anr Transcriptional regulator Anr in Pseudomonas putida

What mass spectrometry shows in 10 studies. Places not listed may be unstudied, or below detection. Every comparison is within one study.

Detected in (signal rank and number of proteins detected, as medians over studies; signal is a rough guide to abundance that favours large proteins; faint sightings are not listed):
* cultured cells	#730 of 1800 (9 studies, middle half 580 to 750)

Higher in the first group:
* 2-aminoethylphosphonate as sole phosphorus source vs low phosphate, in membrane-enriched fraction of cultured Pseudomonas putida BIRD-1 ΔaepXVW mutant cells: 2.2x (n=3)
* p-coumarate added to D-alanine and L-malate vs D-alanine and L-malate alone, in engineered Pseudomonas putida KT2440 strain grown in M9 minimal medium: 1.5x (n=3)

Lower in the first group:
* fleQ deletion vs parent strain, in engineered Pseudomonas putida KT2440 strain 2162 cells: 1.5x (n=4)
* gacA deletion vs parent strain, in engineered Pseudomonas putida KT2440 strain 2162 cells: 2.7x (n=4)
* isoprenol vs no isoprenol, in Pseudomonas putida KT2440 strain HGL0638 cultured in M9 glucose medium: 1.7x (n=3)
* acetate vs glucose as carbon source, in Pseudomonas putida KT2440 wild-type strain cultures: 3.6x (n=3)
* 24 h vs 8 h in deepwell plates, in Pseudomonas putida KT2440 engineered strain 2595: 6x (n=3)
* 48 h vs 8 h in deepwell plates, in Pseudomonas putida KT2440 engineered strain 2595: 6.6x (n=3)
* 24 h vs 8 h in tubes, in Pseudomonas putida KT2440 engineered strain 2595: 1.8x (n=3)
* 48 h vs 8 h in tubes, in Pseudomonas putida KT2440 engineered strain 2595: 4.4x (n=3)
* acetate-evolved clone vs parental strain, both grown in 100 mM acetate, in genome-reduced Pseudomonas putida KT2440 SEM1.4 cells grown on acetate minimal medium: 2.6x (n=4)
* gacA E197K and fabB L77P double mutant vs parental strain, both grown in 100 mM acetate, in genome-reduced Pseudomonas putida KT2440 SEM1.4 cells grown on acetate minimal medium: 2.4x (n=4)